# Eif2ak3 Eukaryotic translation initiation factor 2-alpha kinase 3 in Rattus norvegicus

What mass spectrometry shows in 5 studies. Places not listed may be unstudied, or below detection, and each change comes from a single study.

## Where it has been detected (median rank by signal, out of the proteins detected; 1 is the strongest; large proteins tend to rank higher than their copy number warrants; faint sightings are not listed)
prostate: no. 1200 of 3900 (1 study)
INS-1E cells: no. 3500 of 10000 (1 study)

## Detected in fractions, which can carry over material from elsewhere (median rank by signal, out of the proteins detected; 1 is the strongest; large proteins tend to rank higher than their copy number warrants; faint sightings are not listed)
INS-1E cells, membranes: no. 1700 of 9300 (1 study)

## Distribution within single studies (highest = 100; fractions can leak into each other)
fractions of INS-1E cells: membranes 100, whole 38, nucleus 23

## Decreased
membrane-enriched fraction of rat L6 myoblast cell line differentiated into myotubes; 3 days of differentiation vs undifferentiated myoblasts: 1.6-fold (n=3)
membrane-enriched fraction of rat L6 myoblast cell line differentiated into myotubes; 7-day myotubes vs undifferentiated myoblasts: 2.1-fold (n=3)

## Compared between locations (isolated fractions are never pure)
femoral bone tissue of rats; defect callus with scaffold vs contralateral bone, non-diabetic rats, 21 days: 2.1-fold lower (n=4)
femoral bone tissue of rats; defect callus with scaffold vs contralateral bone, diabetic rats, 21 days: 1.6-fold lower (n=4)
Rattus norvegicus INS-1E cells; membrane fraction vs total lysate: 2.1-fold higher (n=3)
Rattus norvegicus INS-1E cells; nucleus vs total lysate: 1.7-fold lower (n=3)

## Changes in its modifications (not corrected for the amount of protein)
S713 phosphorylation (Q9Z1Z1): kidney of Wistar rats; cyclosporine A (3 weeks) vs saline vehicle: 1.6-fold higher (n=4)